**Mus musculus Pllp – Plasmolipin**

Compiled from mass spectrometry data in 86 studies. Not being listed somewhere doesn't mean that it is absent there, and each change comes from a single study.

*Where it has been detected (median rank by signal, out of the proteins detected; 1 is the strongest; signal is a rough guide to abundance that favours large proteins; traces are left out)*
• circle of Willis: no. 510 of 4000 (1 study)
• sciatic nerve: no. 710 of 6400 (5 studies, 480 to 1600)
• dorsal root ganglion: no. 800 of 7900 (3 studies, 500 to 2000)
• cortex: no. 800 of 6700 (1 study)
• corpus callosum: no. 790 of 5100 (2 studies, 330 to 1300)
• spinal cord: no. 970 of 3300 (3 studies, 620 to 2000)
• brain endothelial cells: no. 1100 of 4300 (3 studies, 850 to 1200)
• medial forebrain bundle: no. 680 of 1500 (1 study)
• hippocampus: no. 1700 of 5900 (12 studies, middle half 830 to 2200)
• nucleus accumbens: no. 900 of 1500 (1 study)
• brain: no. 2300 of 6600 (13 studies, middle half 1700 to 3000)
• hypothalamus: no. 2400 of 7100 (2 studies, 1100 to 3800)
• ventral tegmental area: no. 1700 of 3200 (1 study)
• thalamus: no. 2200 of 5200 (2 studies, 570 to 3800)
• dentate gyrus: no. 2300 of 4700 (1 study)
• distal colon: no. 2600 of 6000 (1 study)
• kidney: no. 2900 of 7400 (5 studies, 1800 to 6200)
• cerebral cortex: no. 2700 of 5800 (6 studies, 810 to 6000)
• peripheral nerve: no. 2000 of 2900 (1 study)
• proximal colon: no. 2900 of 5900 (1 study)
• gastric epithelial cells: no. 2500 of 4400 (1 study)
• frontal cortex: no. 2500 of 4200 (1 study)
• striatum: no. 2900 of 5700 (5 studies, 2100 to 4600)
• microglia: no. 3400 of 6500 (4 studies, 2900 to 6000)
• kidney tubules: no. 3700 of 6100 (2 studies, 3500 to 3900)
• ileum: no. 3700 of 6100 (1 study)
• colon: no. 6400 of 9400 (2 studies, 5900 to 6800)

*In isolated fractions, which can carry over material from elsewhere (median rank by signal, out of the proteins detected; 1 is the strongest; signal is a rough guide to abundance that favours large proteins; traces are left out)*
• sciatic nerve, myelin: no. 25 of 1000 (1 study)
• brain and spinal cord, myelin: no. 63 of 4400 (1 study)
• brain, myelin: no. 52 of 600 (4 studies, 26 to 140)
• brain, extracellular vesicles: no. 580 of 3700 (1 study)
• spinal cord, insoluble fraction: no. 610 of 3800 (1 study)
• hippocampus, synaptosomes: no. 910 of 8100 (1 study)
• cerebral cortex, synaptosomes: no. 1100 of 8100 (1 study)
• striatum, synaptosomes: no. 1900 of 7800 (1 study)

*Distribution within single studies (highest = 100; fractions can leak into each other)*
• brain 100, kidney 28, liver 12
• dorsal root ganglion 100, sciatic nerve 76, dorsal spinal cord 39

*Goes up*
• brain of C57BL/6J mice | 4 weeks vs 1 week of age | 22x (n=9)
• EpCAM+ colonic epithelial cells sorted from distal colon of C57BL/6 mice | C. rodentium-attached vs non-attached cells, CRM12 infection at 6 dpi | 1.4x (n=3)
• primary hepatocytes isolated from mouse liver, cultured | Lrrc58 siRNA B vs scramble siRNA | 1.5x (n=5)
• hippocampus of 21-month-old male C57BL/6J mice | young plasma sEV injection vs PBS injection | 1.6x (n=4)
• kidney of C57BL/6J mice | 4 weeks vs 1 week of age | 3x (n=10)
• liver of male C57BL/6 mice | NPLC0393 vs no NPLC0393, both with CCl4 | 2.2x (n=3)

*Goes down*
• corpus callosum of mice | lysolecithin lesion at 7 dpi vs no injection | 1.6x (n=4)
• liver of male C57BL/6 mice | CCl4 vs olive oil control | 1.5x (n=3)
• cytoplasmic fraction of livers from 3-month-old C57BL/6 mice | hepatocyte-specific Atg7 knockout vs control | 1.5x
• lung tissue of mice | bleomycin-induced fibrosis at day 28 vs healthy day 0 | 2.1x (n=4)
• sciatic nerve of 4-week-old male mice | spared nerve injury vs sham surgery, 14 days after | 1.7x (n=6)
• subcutaneous white adipose tissue of male C57BL/6J mice | cold (5 °C) vs thermoneutral (30 °C), 3 weeks | 1.6x (n=5)

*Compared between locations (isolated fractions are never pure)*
• Mus musculus | dorsal spinal cord vs dorsal root ganglia | 2.5x lower (n=6)
• Mus musculus | kidney vs brain | 3.6x lower (n=2)
• Mus musculus | liver vs brain | 8.3x lower (n=2)